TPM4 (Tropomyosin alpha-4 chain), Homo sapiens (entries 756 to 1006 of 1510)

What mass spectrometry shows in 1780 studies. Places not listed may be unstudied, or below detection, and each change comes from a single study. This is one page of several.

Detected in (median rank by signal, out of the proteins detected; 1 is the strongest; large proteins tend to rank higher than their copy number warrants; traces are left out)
- lateral ganglionic eminence  #280 of 770 (1 study)
- pelvis bone marrow  #750 of 5500 (1 study)
- amniotic fluid cells  #420 of 1800 (3 studies, 200 to 560)
- exhaled breath condensate (Homo sapiens with Mycobacterium tuberculosis)  #160 of 240 (1 study)
- SW1710 cells  #510 of 2500 (1 study)
- Burkitt lymphoma tumor  #710 of 4900 (1 study)
- NCI-H292 cells  #460 of 2000 (1 study)
- LS180 cells  #1100 of 11000 (1 study)
- white matter  #460 of 2000 (6 studies, 81 to 690)
- LM2 cells  #890 of 7400 (1 study)
- amygdala  #430 of 1700 (1 study)
- lymph node perfusate  #400 of 1500 (1 study)
- PC-3 cells  #840 of 6400 (9 studies, middle half 280 to 1300)
- T-REx-293 cells  #890 of 7100 (2 studies, 590 to 1200)
- iPSC-derived skeletal muscle cells  #360 of 1200 (1 study)
- differentiated neurons  #600 of 3200 (1 study)
- dorsal subventricular zone  #300 of 770 (1 study)
- lymph  #170 of 250 (1 study)
- 786-O cells  #470 of 1900 (2 studies, 27 to 910)
- BT12 cells  #520 of 2400 (1 study)
- premotor cortex  #660 of 3700 (1 study)
- Huh1 cells  #830 of 5900 (2 studies, 420 to 1200)
- blood serum  #250 of 540 (4 studies, 220 to 310)
- sweat  #330 of 920 (2 studies, 320 to 340)
- placenta barrier model  #920 of 7000 (1 study)
- low-grade serous ovarian cancer cells  #640 of 3400 (1 study)
- IMR-32 cells  #620 of 3200 (1 study)
- follicular fluid  #350 of 980 (1 study)
- Kasumi-1 cells  #750 of 4500 (3 studies, 140 to 2700)
- MM6 cells  #870 of 5900 (1 study)
- cerebellar white matter  #340 of 890 (1 study)
- trigeminal ganglion  #540 of 2300 (1 study)
- glioblastoma stem cells  #620 of 2900 (2 studies, 420 to 810)
- prostate tumor xenograft  #450 of 1500 (1 study)
- striatum  #340 of 840 (1 study)
- SIG-M5 cells  #900 of 5800 (1 study)
- blastocyst  #900 of 5800 (1 study)
- gingival crevicular fluid (Homo sapiens with microbial community)  #590 of 2500 (1 study)
- macrophages  #710 of 3600 (2 studies, 620 to 800)
- rectal cancer  #750 of 4000 (1 study)
- Mono-Mac-6 cells  #920 of 6000 (1 study)
- intermediate monocytes  #770 of 4100 (1 study)
- blood plasma  #270 of 520 (18 studies, middle half 210 to 300)
- ovarian clear cell carcinoma cells  #940 of 6100 (1 study)
- intracellular in epithelial cells (Pseudomonas aeruginosa with Homo sapiens)  #790 of 4200 (1 study)
- spinal cord  #350 of 820 (1 study)
- HPB-ALL cells  #700 of 3200 (1 study)
- right atrial appendage  #770 of 3900 (1 study)
- prefrontal cortex  #500 of 1600 (3 studies, 320 to 700)
- peripheral nerve  #260 of 450 (1 study)
- UPMM3 cells  #700 of 3200 (1 study)
- MDA-MB-231-LM2 cells  #930 of 5600 (1 study)
- HepAD38 cells  #820 of 4400 (1 study)
- MNT-1 cells  #960 of 5800 (2 studies, 490 to 1400)
- iPSC-derived cardiomyocytes  #980 of 6000 (7 studies, 210 to 2400)
- liver spheroids  #770 of 3700 (2 studies, 510 to 1000)
- HT-1080 cells  #900 of 5000 (5 studies, 110 to 1300)
- medial ganglionic eminence  #350 of 760 (1 study)
- subplate  #370 of 830 (1 study)
- VM-Cub-1 cells  #620 of 2400 (1 study)
- distal colon  #510 of 1600 (1 study)
- nasal secretions  #480 of 1400 (1 study)
- naive T cells  #950 of 5400 (1 study)
- cortical organoids  #900 of 4800 (5 studies, 200 to 1600)
- OKF6/TERT1 cells  #840 of 4100 (1 study)
- AsPC-1 cells  #840 of 4000 (3 studies, 760 to 1100)
- HD-MB03 cells  #880 of 4300 (2 studies, 810 to 960)
- 1321N1 cells  #1400 of 11000 (1 study)
- ACHN cells  #800 of 3400 (1 study)
- iPSC-derived neural cells  #1200 of 8300 (1 study)
- proximal colon  #540 of 1600 (1 study)
- pheochromocytoma cells  #830 of 3600 (1 study)
- HFE145 cells  #680 of 2400 (1 study)
- RMG-1 cells  #700 of 2500 (1 study)
- vertebral bone marrow  #380 of 760 (1 study)
- RT-112 cells  #710 of 2600 (2 studies, 460 to 950)
- brain organoids (Homo sapiens with Oropouche virus)  #1000 of 5200 (1 study)
- saliva (microbial community with Homo sapiens)  #480 of 1100 (1 study)
- testis  #880 of 3900 (2 studies, 690 to 1100)
- 92-1 cells  #770 of 2900 (1 study)
- fibroblasts (Homo sapiens with Human betaherpesvirus 5)  #1200 of 6900 (1 study)
- cartilage chondrocytes  #810 of 3100 (1 study)
- ventricular zone  #750 of 2600 (1 study)
- JeKo-1 cells  #1100 of 5500 (1 study)
- OECM-1 cells  #1200 of 6700 (1 study)
- ML-2 cells  #1100 of 5800 (1 study)
- HepaRG cells  #670 of 2000 (2 studies, 95 to 1200)
- SKM-1 cells  #1200 of 6000 (1 study)
- A549 cells (Homo sapiens with Simian adenovirus Y25 with Severe acute respiratory syndrome coronavirus 2)  #1200 of 6400 (1 study)
- OCI-AML2 cells  #1200 of 6100 (1 study)
- double-positive cells  #1200 of 5800 (1 study)
- terminal ileum  #600 of 1500 (1 study)
- neural retina  #440 of 810 (1 study)
- iPSC-derived neuronal cells  #1400 of 7600 (1 study)
- Calu-3 cells  #1400 of 7400 (2 studies, 900 to 1800)
- Caki-1 cells  #740 of 2200 (3 studies, 330 to 800)
- skin dermal-epidermal junction  #480 of 920 (1 study)
- blood  #490 of 950 (3 studies, 380 to 1300)
- dermal microvascular endothelial cells  #1300 of 6700 (2 studies, 610 to 2000)
- Huh7 cells (Homo sapiens with Severe acute respiratory syndrome coronavirus 2)  #1200 of 5900 (2 studies, 430 to 2000)
- AML cells  #1200 of 5800 (4 studies, 220 to 2200)
- blood neutrophils  #900 of 3100 (9 studies, middle half 760 to 1200)
- MO3.13 cells  #710 of 1800 (4 studies, 500 to 1800)
- nasal epithelium ALI culture (Homo sapiens with Severe acute respiratory syndrome coronavirus 2)  #1100 of 4300 (1 study)
- prostate cancer organoids  #1400 of 7100 (1 study)
- PLB-985 cells  #1300 of 5900 (1 study)
- left atrial appendage  #790 of 2200 (1 study)
- inner annulus fibrosus  #530 of 970 (1 study)
- retina  #1100 of 4100 (2 studies, 390 to 1800)
- neurons  #1300 of 5800 (1 study)
- HFF cells infected with parasites (Toxoplasma gondii with Homo sapiens)  #1100 of 4000 (1 study)
- right ventricle myocardium  #910 of 2600 (1 study)
- pancreatic ductal adenocarcinoma cells  #680 of 1400 (1 study)
- hepatocyte spheroids  #1000 of 3200 (3 studies, 280 to 2000)
- iris  #960 of 2800 (1 study)
- SNU-C5 cells (Homo sapiens with Escherichia coli)  #1800 of 9100 (1 study)
- heart left ventricle  #1000 of 3100 (5 studies, 23 to 1900)
- MDA-MB-435 cells  #840 of 2000 (1 study)
- 293T cells  #1400 of 5400 (2 studies, 470 to 2300)
- LN-229 cells  #830 of 2000 (2 studies, 38 to 1600)
- SaOS-2 cells  #1600 of 7000 (1 study)
- SNU-C5 cells  #1700 of 8000 (1 study)
- retinal pigment epithelium  #1600 of 7100 (1 study)
- HL-60 cells  #1400 of 5500 (4 studies, 1400 to 2200)
- sperm  #1400 of 5000 (4 studies, 250 to 2400)
- LNCaP cells  #1500 of 6000 (7 studies, 490 to 2800)
- T47D cells  #1300 of 4300 (4 studies, 54 to 1900)
- Patu-T cells  #1000 of 2800 (1 study)
- KARPAS-45 cells  #1200 of 3400 (1 study)
- upper respiratory tract swabs (Homo sapiens with Severe acute respiratory syndrome coronavirus 2)  #700 of 1200 (1 study)
- RD cells (Homo sapiens with Enterovirus A71)  #1000 of 2600 (1 study)
- nasal epithelium ALI culture  #1300 of 4300 (1 study)
- skeletal muscle fibers  #900 of 2000 (4 studies, 57 to 1600)
- low-density neutrophils  #1200 of 3200 (1 study)
- drain fluid  #790 of 1500 (1 study)
- HBLAK cells  #1000 of 2400 (1 study)
- bile  #940 of 2000 (2 studies, 840 to 1000)
- cultured breast cell line  #1800 of 6900 (1 study)
- diffuse intrinsic pontine glioma cells  #1100 of 2600 (1 study)
- Calu-3 cells (Homo sapiens with Severe acute respiratory syndrome coronavirus 2)  #1900 of 7400 (3 studies, 930 to 3200)
- JJN-3 cells  #2000 of 8400 (1 study)
- urothelial cells (Homo sapiens with BK polyomavirus)  #2000 of 7500 (1 study)
- temporal cortex  #1600 of 4800 (2 studies, 750 to 2400)
- JHOC-5 cells  #1900 of 6900 (2 studies, 1800 to 2000)
- neutrophils  #1200 of 2800 (4 studies, 110 to 1900)
- surgical drain fluid  #960 of 1700 (1 study)
- urothelial cells  #2000 of 7500 (1 study)
- urine  #1100 of 2200 (5 studies, 220 to 1800)
- OCI-AML3 cells  #1600 of 4300 (3 studies, 95 to 1600)
- mammary xenograft tumor (Homo sapiens with Mus musculus)  #2300 of 8100 (1 study)
- OMM2.3 cells  #1500 of 3300 (1 study)
- Ramos cells  #1700 of 4500 (5 studies, 220 to 2000)
- 293T cells (Homo sapiens with Severe acute respiratory syndrome coronavirus 2)  #2200 of 7600 (1 study)
- vertebra bone marrow  #1900 of 5400 (1 study)
- NCI-H929 cells  #2400 of 8500 (1 study)
- cortical plate  #1300 of 2600 (1 study)
- MKN45 cells  #1300 of 2400 (1 study)
- UMRC-2 cells  #1300 of 2400 (1 study)
- HFFF2 cells (Homo sapiens with Human betaherpesvirus 5)  #2300 of 6800 (1 study)
- motor cortex  #1700 of 3000 (1 study)
- trophectoderm-like cells  #3100 of 8600 (1 study)
- MUTZ-3 cells  #2200 of 4200 (1 study)
- dentate gyrus  #3000 of 4900 (1 study)
- K029A cells  #3800 of 6600 (1 study)
- renal proximal tubular epithelial cells  #4900 of 7500 (1 study)
- OCI-Ly1 cells  #5000 of 7900 (1 study)
- renal proximal tubular epithelial cells (Homo sapiens with BK polyomavirus)  #5000 of 7500 (1 study)

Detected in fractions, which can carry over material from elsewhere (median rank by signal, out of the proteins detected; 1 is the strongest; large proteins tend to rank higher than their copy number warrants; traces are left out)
- lung microvascular endothelial cells, culture medium  #7 of 300 (1 study)
- endothelial cell-pericyte junctions, cell-cell junctions  #11 of 630 (1 study)
- HEK293T cells, gel filtration complex fractions  #21 of 1500 (1 study)
- platelets, secretome  #26 of 1900 (1 study)
- breast cancer cell lines, culture medium  #25 of 1500 (1 study)
- Huh7 cells, culture medium  #25 of 1400 (1 study)
- amniotic epithelial cells, culture medium  #20 of 890 (1 study)
- platelets, extracellular vesicles  #16 of 570 (2 studies, 14 to 19)
- 3D bone model, culture medium  #33 of 2300 (1 study)
- apoptotic bodies, extracellular vesicles  #35 of 2200 (1 study)
- WI-26 fibroblasts, culture medium  #33 of 2000 (1 study)
- nasal epithelial cells, mucus  #51 of 4000 (1 study)
- engineered vascular tissue, soluble extract  #79 of 8100 (1 study)
- iPSC-derived astrocytes, extracellular vesicles (Homo sapiens with JC polyomavirus)  #54 of 3600 (1 study)
- amniotic mesenchymal stem cells, culture medium  #28 of 970 (1 study)
- HS-5 cells, culture medium  #40 of 1900 (1 study)
- HBEC34-KT cells, culture medium  #34 of 1400 (1 study)
- ASC52telo cells, extracellular vesicles  #58 of 3700 (1 study)
- dermal fibroblasts, culture medium  #38 of 1500 (2 studies, 35 to 42)
- liver, RIPA-insoluble fraction  #40 of 1600 (1 study)
- fibroblasts, cytosol  #84 of 6100 (1 study)
- MDA-MB-231 cells, cytosol  #70 of 4200 (1 study)
- HPDE cells, culture medium  #48 of 2000 (1 study)
- stem cells from human exfoliated deciduous teeth, culture medium  #51 of 2100 (1 study)
- fibroblasts, cytosol (Homo sapiens with Murine respirovirus)  #88 of 5900 (1 study)
- RPE-1 cells, culture medium  #13 of 130 (1 study)
- iPSC-derived astrocytes, extracellular vesicles  #70 of 3600 (1 study)
- aorta, anion exchange early peak  #41 of 1200 (1 study)
- hemodialysis filter membrane eluate, eluate  #40 of 1000 (1 study)
- NBL-S cells, plasma membrane  #87 of 4800 (1 study)
- brain, extracellular matrix  #45 of 1200 (1 study)
- dental pulp stem cells, culture medium  #62 of 2300 (1 study)
- U937 cells, culture medium  #61 of 2100 (1 study)
- bronchial epithelial cells, mucus  #84 of 4000 (1 study)
- leukocyte- and platelet-rich fibrin, culture medium  #43 of 900 (1 study)
- podocytes, integrin adhesion complexes  #26 of 320 (1 study)
- bone marrow mesenchymal stem cells, culture medium  #44 of 870 (1 study)
- hippocampus, lysis buffer extract  #100 of 4300 (1 study)
- lung, soluble fraction  #73 of 2300 (1 study)
- MIA PaCa-2 cells, soluble fraction  #69 of 2000 (1 study)
- vascular smooth muscle cells, extracellular matrix  #34 of 480 (1 study)
- mesenchymal progenitors, culture medium  #22 of 190 (1 study)
- BLaER1 cells, chromatin  #120 of 4800 (1 study)
- HBEC3-KT cells, culture medium  #36 of 460 (1 study)
- HaCaT cells, culture medium  #61 of 1300 (1 study)
- mesenchymal stem cells, culture medium  #54 of 950 (1 study)
- HUVEC, culture medium  #98 of 3100 (1 study)
- pancreatic cells, culture medium  #34 of 370 (1 study)
- blood serum, peptide fraction  #22 of 140 (1 study)
- T47D cells, mitochondria  #88 of 2100 (1 study)
- engineered vascular tissue, ECM-enriched extract (guanidine)  #170 of 7800 (1 study)
- bone marrow mesenchymal stromal cells, culture medium  #66 of 1100 (2 studies, 54 to 79)
- MEG-01 cells, secretome  #97 of 2300 (1 study)
- HEK293F cells, nucleus  #140 of 5100 (1 study)
- KG-1a cells, SMA-resistant membranes  #100 of 2700 (1 study)
- frontal cortex, aggregate-depleted supernatant  #82 of 1500 (1 study)
- pancreatic stellate cells, culture medium  #97 of 2100 (1 study)
- liver, mitochondria  #47 of 480 (1 study)
- glioblastoma cells, culture medium  #100 of 2300 (2 studies, 18 to 190)
- N/TERT keratinocytes, culture medium  #59 of 740 (1 study)
- hippocampus, RIPA buffer extract  #140 of 4200 (1 study)
- aortic valve, core matrisome extract  #61 of 740 (1 study)
- HEK293F cells, cytoplasm  #180 of 5700 (1 study)
- IMR-90 cells, soluble fraction  #190 of 7100 (1 study)
- cancer-associated fibroblasts, culture medium  #110 of 2300 (2 studies, 87 to 130)
- cancer-associated myofibroblasts, culture medium  #74 of 1000 (1 study)
- foreskin fibroblasts, cytoplasm  #180 of 5900 (1 study)
- frontal cortex, sarkosyl-insoluble fraction  #63 of 720 (1 study)
- NCI-H2081 cells, culture medium  #90 of 1400 (1 study)
- MDA-MB-231 cells, mitochondria  #110 of 2100 (1 study)
- MCF-12F cells, mitochondria  #110 of 2100 (1 study)
- iPSC-derived cardiac fibroblast matrix, decellularized extracellular matrix  #180 of 5700 (1 study)
- foreskin fibroblasts, nucleus  #160 of 4500 (1 study)
- HIPEC cells, extracellular vesicles (Homo sapiens with Human betaherpesvirus 5)  #120 of 2300 (1 study)
- HCA2 fibroblasts, cytosol  #43 of 300 (1 study)
- adipocytes, culture medium  #99 of 1600 (1 study)
- blood plasma, extracellular vesicles  #72 of 830 (11 studies, middle half 67 to 120)
- Huh7 cells, polysomes (Homo sapiens with Dengue virus)  #75 of 880 (1 study)
- NLF cells, plasma membrane  #170 of 4300 (1 study)
- atherosclerotic plaque, culture medium  #55 of 470 (1 study)
- glioblastoma cells, mitochondria-associated membranes  #220 of 7500 (1 study)
- anterior tibialis tendon, interfascicular matrix  #27 of 110 (1 study)
- HD-MB03 cells, nucleus  #120 of 2200 (1 study)
- H1299 cells, extracellular vesicles  #67 of 640 (1 study)